Title: Small molecules in lung interstitial fluid of adult mice

Interstitial fluid was collected from freshly excised, saline-washed lung pieces by low-speed centrifugation through a nylon mesh. The lungs came from roughly 12-week-old C57BL/6J;129/SvJ hybrid mice. Polar metabolites in the fluid were measured by HILIC LC-MS.

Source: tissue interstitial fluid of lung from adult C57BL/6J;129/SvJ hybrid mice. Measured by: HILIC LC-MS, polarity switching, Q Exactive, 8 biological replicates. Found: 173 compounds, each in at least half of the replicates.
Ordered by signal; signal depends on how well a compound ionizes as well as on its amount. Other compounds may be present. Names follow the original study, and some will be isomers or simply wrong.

Carnitine; Creatine; Betaine; CAR 2:0; Choline; Glycerophosphocholine; Taurine; Glutamine; Proline; Phosphocholine; Lactic acid; Malic acid; Hypoxanthine; Citric acid; Nicotinamide; Glutamic acid; Valine; Histidine; Pyroglutamic acid; Phenylalanine; Deoxycarnitine; N6,N6,N6-Trimethyllysine.
Methionine; Leucine; Creatinine; Tryptophan; Citrulline; Xanthine; Tyrosine; Threonine; Alanine; Glycerol 3-phosphate; CAR 3:0; Isoleucine; CAR 4:0; Aspartic acid; Gluconic acid; 2-Phosphoglyceric acid or 3-Phosphoglyceric acid; Uric acid; Glucose; Lysine; CAR 4:0;OH; AMP; Ornithine.
Glycerophosphoglycerol; Glutathione disulfide; Fumaric acid; Phosphoenolpyruvic acid; Inosine; Arginine; Glycerophosphoethanolamine; N2-Acetylornithine; Pipecolic acid; N-Acetylaspartic acid; Uracil; Dimethylarginine; Glycine; 4-Guanidinobutanoic acid; CAR 5:0; Aconitic acid; Phenol sulfate; Cytidine; CAR 5:0;OH; Phosphoethanolamine; Pantothenic acid; 4-Hydroxyproline.
Succinic acid; Indoxyl sulfate; beta-Alanine; Aminoadipic acid; Anserine; Ureidopropionic acid; Serine; Hippuric acid; Adenosine; CAR 18:1; Asparagine; IMP; S-Adenosylhomocysteine; CAR 16:0; N-Acetylserine; Uridine; Pentose phosphate; GMP; 5'-Methylthioadenosine; Orotidine; CAR 3:0;DC; N-Acetylneuraminic acid.
N-Acetylhistidine; Carnosine; S-Adenosylmethionine; 4-Hydroxyphenyllactic acid; N-Acetylglutamic acid; N6-Acetyllysine; ADP; 2-Oxoglutaric acid; Indole-3-lactic acid; Hypotaurine; XMP; gamma-Glutamylglutamic acid; Kynurenine; UDP-glucose; CAR 18:2; Pseudouridine; CAR 18:0; UMP; CAR 16:1; Glucose 6-phosphate; Homocitrulline; N-Acetylarginine.
CAR 14:0; N-Acetylglutamine; N-Acetylmethionine; Dihydroxyacetone phosphate or Glyceraldehyde 3-phosphate; Methionine sulfoxide; Sedoheptulose 7-phosphate; UDP-N-acetylglucosamine; CAR 14:1; N-Acetylhexosamine; gamma-Glutamylglycine; gamma-Glutamylvaline; Hexanoylglycine; NAD+; 3-Hydroxytrimethyllysine; gamma-Glutamylphenylalanine; N-Acetylhexosamine phosphate; Ophthalmic acid; Orotic acid; N-Acetylasparagine; gamma-Glutamylglutamine; N-Acetylphenylalanine; Indole-3-pyruvic acid.
Nicotinamide riboside; CDP-choline; epsilon-(gamma-Glutamyl)lysine; Glycerophosphoinositol; NMN; CDP-ethanolamine; N-Formylkynurenine; Argininosuccinic acid; Homoarginine: detected in 7 of 8; Glycylglycine; gamma-Glutamylproline; CMP; CAR 14:1;OH; Xanthosine; ATP; GDP-glucose; Guanosine; ADP-ribose; CAR 14:2; N-Acetylaspartylglutamic acid; 4-Hydroxyphenylpyruvic acid; Homocysteine.
GDP; Dihydroorotic acid; N-Carbamoylaspartic acid; CAR 16:2; GDP-fucose; NADH; gamma-Glutamylcysteine: detected in 6 of 8; Kynurenic acid; NADP+; Hexosamine phosphate; Cystathionine; Cyclic ADP-ribose; S-(2-Succinyl)cysteine; Hexanoylglutamine; CAR 16:2;OH; beta-Citrylglutamic acid; S-Succinylglutathione; Cysteinylglycine disulfide; AICAR: detected in 7 of 8.

Carnitine, creatine, betaine, acetylcarnitine and choline lead the list, and glycerophosphocholine comes next. The lung holds a large volume of blood, so the fluid probably includes plasma as well as true interstitial fluid.